# Mus musculus Eef1a1 Elongation factor 1-alpha 1 (entries 1 to 227 of 682)

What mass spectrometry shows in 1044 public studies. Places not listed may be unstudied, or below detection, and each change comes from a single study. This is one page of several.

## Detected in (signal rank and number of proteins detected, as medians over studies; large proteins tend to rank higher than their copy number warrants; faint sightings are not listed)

* blood progenitor cells: rank 2 of 8300 (1 study)
* posterior presomitic mesoderm: rank 2 of 7400 (1 study)
* bone marrow inflammatory monocytes: rank 2 of 6700 (1 study)
* CLU177 cells: rank 2 of 4100 (1 study)
* Pfa1 cells: rank 2 of 4100 (1 study)
* GT1-7 cells: rank 2 of 3700 (1 study)
* anterior presomitic mesoderm: rank 3 of 7500 (1 study)
* somites: rank 3 of 7500 (1 study)
* Ba/F3 cells: rank 3 of 4900 (3 studies, 2 to 7)
* Th2 cells: rank 4 of 7200 (2 studies, 2 to 6)
* MutuDC cells: rank 4 of 6400 (1 study)
* head: rank 4 of 5800 (1 study)
* cortical projection neurons: rank 2 of 1400 (1 study)
* granulosa cells: rank 3 of 3200 (1 study)
* RAW264.7 cells (Mus musculus with Streptococcus suis): rank 3 of 2800 (1 study)
* retinal progenitor cells: rank 4 of 4700 (1 study)
* spermatocytes: rank 5 of 7000 (1 study)
* tenocytes: rank 5 of 6200 (1 study)
* embryonic cerebral cortex: rank 5 of 6200 (2 studies, 3 to 7)
* BV-2 cells: rank 5 of 6100 (4 studies, 3 to 11)
* AML cells: rank 5 of 5600 (1 study)
* cancer-associated fibroblasts: rank 5 of 5500 (1 study)
* neocortex: rank 5 of 5100 (1 study)
* pancreatic cancer cells: rank 6 of 7100 (1 study)
* calvarial osteoblasts: rank 5 of 4800 (1 study)
* lymph node fibroblastic reticular cells: rank 4 of 2800 (1 study)
* LSK hematopoietic stem and progenitor cells: rank 3 of 1500 (1 study)
* MPC3 cells: rank 4 of 2500 (1 study)
* stomach: rank 7 of 7700 (3 studies, 7 to 13)
* preosteoclasts: rank 6 of 5600 (1 study)
* embryo head: rank 7 of 7400 (1 study)
* spinal cord neural stem cells: rank 6 of 5400 (1 study)
* bEnd.3 cells: rank 6 of 5300 (2 studies, 5 to 7)
* embryonic fibroblasts: rank 6 of 5300 (26 studies, middle half 4 to 9)
* leukemia stem cells: rank 6 of 6100 (2 studies, 5 to 8)
* pluripotent stem cells: rank 7 of 7000 (1 study)
* lymph node T cells: rank 7 of 7000 (1 study)
* embryonic stem cells: rank 6 of 5000 (23 studies, middle half 3 to 11)
* cytotoxic T cells: rank 7 of 6600 (5 studies, 5 to 11)
* NIH-3T3 cells: rank 6 of 4600 (8 studies, middle half 3 to 11)
* 3T3-L1 adipocytes: rank 5 of 3000 (1 study)
* LM3 cells: rank 7 of 5800 (1 study)
* small cell lung cancer cells: rank 7 of 5700 (1 study)
* B16 cells: rank 7 of 5600 (1 study)
* AML12 cells: rank 6 of 4100 (3 studies, 3 to 49)
* ovary: rank 8 of 6900 (2 studies)
* spermatogonia: rank 8 of 5900 (2 studies, 4 to 11)
* fetal liver HSPCs: rank 6 of 3800 (1 study)
* MH22a cells: rank 8 of 6300 (1 study)
* E0771 cells: rank 8 of 6000 (1 study)
* tail tendon: rank 5 of 2300 (1 study)
* proximal colon: rank 8 of 5900 (1 study)
* Neuro-2a cells: rank 8 of 5200 (4 studies, 2 to 31)
* neuroblastoma tumor: rank 10 of 8200 (2 studies, 3 to 16)
* T-cell blasts: rank 7 of 4100 (1 study)
* mast cells: rank 9 of 6600 (1 study)
* cortical neurons (Mus musculus with West Nile virus): rank 8 of 4800 (1 study)
* pancreas: rank 5 of 1800 (6 studies, 1 to 67)
* distal colon: rank 9 of 6000 (1 study)
* lung tumor-derived cells: rank 5 of 1800 (1 study)
* intestinal organoids: rank 8 of 4600 (3 studies, 6 to 11)
* natural killer cells: rank 8 of 4600 (2 studies, 7 to 9)
* cultured microglia: rank 10 of 7000 (1 study)
* osteoclasts: rank 7 of 3400 (1 study)
* preCFU-E bone marrow progenitors: rank 8 of 4400 (1 study)
* Hepa 1-6 cells: rank 10 of 6100 (2 studies, 3 to 16)
* thymus: rank 11 of 7800 (3 studies, 8 to 22)
* B16-F10 cells: rank 11 of 7400 (1 study)
* macrophages: rank 10 of 5500 (2 studies, 5 to 14)
* CGR8 cells: rank 10 of 6000 (1 study)
* reprogrammed hepatocytes: rank 8 of 3800 (1 study)
* CT26 cells: rank 6 of 2100 (1 study)
* spinal cord macrophages: rank 12 of 8400 (1 study)
* visceral adipose tissue: rank 10 of 6300 (2 studies, 10 to 11)
* subcutaneous adipose tissue: rank 10 of 6200 (2 studies, 8 to 13)
* mammary tumor cells: rank 7 of 2800 (2 studies, 2 to 12)
* lung adenocarcinoma cells: rank 10 of 5500 (1 study)
* CD8+ T cells: rank 11 of 6500 (15 studies, middle half 8 to 14)
* kidney medullary cells: rank 9 of 4200 (1 study)
* cardiac outflow tract: rank 11 of 6200 (1 study)
* bone marrow pro/pre-B cells: rank 9 of 4200 (1 study)
* primary myoblasts: rank 10 of 5000 (2 studies, 5 to 15)
* EpH4 cells: rank 6 of 1800 (1 study)
* C2C12 cells: rank 10 of 4900 (3 studies, 3 to 21)
* muscle stem cells: rank 11 of 5900 (2 studies, 4 to 18)
* neural progenitor cells: rank 7 of 2400 (3 studies, 5 to 12)
* testis: rank 10 of 4800 (10 studies, middle half 7 to 12)
* cortico-hippocampal neurons: rank 9 of 3800 (1 study)
* liver sinusoidal endothelial cells: rank 12 of 6500 (1 study)
* NCU10K cells: rank 9 of 3600 (1 study)
* bone marrow-derived macrophages (Mus musculus with Mycobacterium avium): rank 7 of 2100 (1 study)
* B cells: rank 12 of 6000 (3 studies, 4 to 16)
* mIMCD-3 cells: rank 11 of 5100 (2 studies, 2 to 20)
* activated splenocytes: rank 11 of 5000 (1 study)
* gastruloids: rank 11 of 5000 (1 study)
* pre-B cells: rank 8 of 3000 (2 studies, 5 to 12)
* ML-1 cells: rank 13 of 7000 (1 study)
* spleen B cells: rank 12 of 5900 (2 studies, 10 to 14)
* spinal cord stem cell cultures: rank 11 of 4900 (1 study)
* Pfa1 embryonic fibroblasts: rank 7 of 1900 (1 study)
* lens: rank 9 of 3100 (2 studies, 7 to 11)
* Th17 cells: rank 11 of 4600 (2 studies, 5 to 17)
* pancreatic epithelial cells: rank 12 of 5400 (1 study)
* spleen: rank 13 of 6100 (13 studies, middle half 8 to 19)
* MEF cells: rank 12 of 5100 (1 study)
* nucleus pulposus: rank 11 of 4300 (1 study)
* preMegE bone marrow progenitors: rank 11 of 4200 (1 study)
* splenic marginal zone B cells: rank 12 of 4900 (1 study)
* marginal zone B cells: rank 12 of 4900 (1 study)
* neural stem cells: rank 10 of 3600 (4 studies, 5 to 22)
* round spermatids: rank 14 of 6100 (2 studies, 13 to 15)
* CD4+ T cells: rank 14 of 6100 (9 studies, middle half 11 to 17)
* IMG microglial cells: rank 16 of 7700 (2 studies, 9 to 23)
* blastocyst: rank 12 of 4200 (5 studies, 5 to 66)
* bone marrow monocytes: rank 12 of 4100 (1 study)
* pancreatic islets: rank 14 of 5500 (7 studies, 7 to 270)
* lung tumor: rank 14 of 5000 (2 studies, 12 to 15)
* Paneth cells (Mus musculus with Salmonella enterica): rank 13 of 4600 (1 study)
* naive CD8+ T cells: rank 14 of 4700 (2 studies, 13 to 14)
* large intestine: rank 17 of 7300 (1 study)
* immortalized bone marrow-derived macrophages: rank 12 of 3900 (4 studies, 6 to 28)
* glomerulus: rank 13 of 4200 (5 studies, 8 to 25)
* LLC cells: rank 15 of 5500 (1 study)
* γδT17 cells: rank 16 of 6100 (1 study)
* MIN6 cells: rank 16 of 5600 (2 studies, 13 to 18)
* Paneth cells: rank 14 of 4600 (1 study)
* microglia: rank 15 of 5200 (9 studies, middle half 5 to 23)
* bone marrow-derived macrophages: rank 12 of 3500 (12 studies, middle half 6 to 18)
* gonadal adipose tissue: rank 17 of 6400 (1 study)
* hippocampal neurons: rank 19 of 8000 (1 study)
* small intestine: rank 16 of 6000 (2 studies, 13 to 20)
* immortalized macrophages: rank 12 of 3400 (2 studies, 3 to 22)
* kidney (Mus musculus with Mouse kidney parvovirus): rank 10 of 2100 (1 study)
* hematopoietic progenitor cells: rank 18 of 6600 (1 study)
* Hoxb8-derived macrophages: rank 16 of 5100 (2 studies, 10 to 22)
* reticulocytes: rank 10 of 2000 (1 study)
* primary neurons: rank 16 of 5000 (2 studies, 11 to 21)
* submandibular gland: rank 14 of 3900 (1 study)
* gastric epithelial cells: rank 15 of 4400 (1 study)
* RAW264.7 cells: rank 12 of 2800 (5 studies, 4 to 37)
* cortical neurons: rank 16 of 4900 (9 studies, middle half 10 to 26)
* RIL-175 cells: rank 10 of 1900 (1 study)
* peritoneal macrophages: rank 19 of 6800 (1 study)
* KPK cells: rank 14 of 3700 (1 study)
* Hoxb8 progenitor cells: rank 16 of 4800 (1 study)
* pulmonary artery smooth muscle cells: rank 11 of 2200 (1 study)
* oocytes and preimplantation embryos: rank 12 of 2600 (1 study)
* intestinal epithelial cells: rank 20 of 7300 (1 study)
* iKras PDAC cells: rank 17 of 5100 (1 study)
* colon: rank 14 of 3400 (11 studies, middle half 12 to 16)
* pericytes: rank 17 of 5000 (1 study)
* T cells: rank 18 of 5100 (4 studies, 10 to 28)
* activated B cells: rank 22 of 7800 (2 studies, 7 to 38)
* Y1 cells: rank 15 of 3400 (1 study)
* spleen T cells: rank 15 of 3300 (1 study)
* C2C12 myotubes: rank 16 of 3800 (3 studies, 15 to 71)
* peritoneal mast cells: rank 18 of 4700 (1 study)
* cortical cultures (Mus musculus with Human alphaherpesvirus 1): rank 17 of 4100 (1 study)
* lineage-negative bone marrow cells: rank 18 of 4000 (1 study)
* skin fibroblasts: rank 21 of 5400 (1 study)
* lacrimal gland: rank 11 of 1500 (1 study)
* C2C12 myoblasts: rank 12 of 1700 (1 study)
* fibroblasts: rank 24 of 6400 (2 studies, 6 to 41)
* adipose tissue: rank 24 of 6500 (1 study)
* colon crypt stem cells: rank 12 of 1600 (1 study)
* lung fibroblasts: rank 26 of 7100 (1 study)
* skin: rank 16 of 2600 (4 studies, 5 to 24)
* blood basophils: rank 19 of 3700 (1 study)
* peritoneal exudate cells: rank 22 of 4700 (1 study)
* kidney glomerulus: rank 30 of 8800 (1 study)
* cortical GFP-negative cells: rank 20 of 3900 (2 studies, 20 to 21)
* bone marrow: rank 17 of 2600 (5 studies, 5 to 31)
* gonadal white adipocytes: rank 29 of 7600 (1 study)
* cortical thymic epithelial cells: rank 18 of 2900 (1 study)
* forepaw: rank 21 of 3500 (1 study)
* oocytes: rank 16 of 2000 (9 studies, middle half 9 to 30)
* TtT/GF cells: rank 16 of 2000 (1 study)
* glomerular endothelial cells: rank 23 of 4000 (1 study)
* muscle satellite cells: rank 19 of 2700 (1 study)
* liver endothelial cells: rank 24 of 4100 (1 study)
* bone marrow-derived dendritic cells: rank 19 of 2600 (1 study)
* pancreatic ductal adenocarcinoma xenograft (Homo sapiens with Mus musculus): rank 20 of 2800 (1 study)
* intestine: rank 30 of 6000 (4 studies, 11 to 150)
* back skin: rank 23 of 3600 (1 study)
* brainstem: rank 27 of 5000 (2 studies, 18 to 36)
* J774A.1 cells (Mus musculus with Mycobacterium smegmatis): rank 8 of 430 (1 study)
* cecum: rank 25 of 4200 (1 study)
* colonic mucus: rank 15 of 1500 (1 study)
* colon enterocytes: rank 15 of 1500 (1 study)
* cardiac endothelial cells: rank 18 of 2100 (1 study)
* liver: rank 26 of 4300 (96 studies, middle half 14 to 40)
* inhibitory forebrain neurons: rank 24 of 3800 (1 study)
* germinal vesicle oocytes: rank 24 of 3800 (2 studies)
* monocytic MDSCs: rank 17 of 1900 (1 study)
* embryonic heart ventricle: rank 9 of 500 (1 study)
* epididymal white adipose tissue: rank 28 of 4600 (4 studies, 21 to 38)
* cultured hippocampal neurons: rank 27 of 4400 (1 study)
* splenic red pulp macrophages: rank 33 of 6400 (1 study)
* embryo: rank 31 of 5400 (2 studies, 7 to 55)
* lung: rank 30 of 5000 (22 studies, middle half 16 to 59)
* sublingual gland: rank 27 of 3900 (1 study)
* colon absorptive progenitor cells: rank 18 of 1600 (1 study)
* blood myeloid cells: rank 35 of 6000 (1 study)
* 8-cell embryo: rank 20 of 1900 (4 studies, 17 to 70)
* podocytes: rank 34 of 5500 (2 studies, 24 to 45)
* medial prefrontal cortex: rank 23 of 2400 (1 study)
* intestinal juice: rank 9 of 360 (1 study)
* dentate gyrus granule cell layer: rank 29 of 3700 (1 study)
* mesangial cells: rank 28 of 3500 (1 study)
* colon epithelial cells: rank 33 of 4700 (5 studies, 10 to 43)
* thoracic aorta: rank 32 of 4400 (2 studies, 26 to 39)
* ear dermis: rank 22 of 2000 (1 study)
* 4-cell embryo: rank 21 of 1700 (4 studies, 17 to 71)
* ileum: rank 21 of 1600 (3 studies, 6 to 100)
* metaphase II oocytes: rank 22 of 1600 (1 study)
* kidney: rank 39 of 5100 (27 studies, middle half 21 to 78)
* neural retina: rank 44 of 6200 (2 studies, 25 to 62)
* hippocampal CA pyramidal cell layer: rank 34 of 3800 (1 study)
* 2-cell embryo: rank 24 of 1800 (2 studies)
* astrocytes: rank 46 of 6800 (2 studies, 23 to 70)
* colon secretory progenitor cells: rank 19 of 1100 (1 study)
* cornea: rank 19 of 1100 (1 study)
* suprachiasmatic nucleus: rank 22 of 1500 (1 study)
* alveolar macrophages: rank 36 of 4000 (1 study)
* type II pneumocytes: rank 23 of 1600 (1 study)
* calvaria: rank 39 of 4600 (1 study)
* ileum (Mus musculus with Schistosoma mansoni): rank 19 of 1100 (1 study)